# Macaca fascicularis Dihydrolipoyl dehydrogenase, mitochondrial (DLD) [Q60HG3]

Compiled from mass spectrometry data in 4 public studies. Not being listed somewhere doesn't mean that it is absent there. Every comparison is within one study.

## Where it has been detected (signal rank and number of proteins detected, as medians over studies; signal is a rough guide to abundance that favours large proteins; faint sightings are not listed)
  sperm [rank 68 of 1500 (1 study)]
  cerebral cortex [rank 250 of 5300 (1 study)]
  spinal cord [rank 270 of 5200 (1 study)]
  liver [rank 700 of 4300 (1 study)]

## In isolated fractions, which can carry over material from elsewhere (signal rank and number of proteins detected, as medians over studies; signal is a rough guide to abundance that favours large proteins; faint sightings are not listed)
  cerebral cortex, synaptosomes [rank 150 of 7900 (1 study)]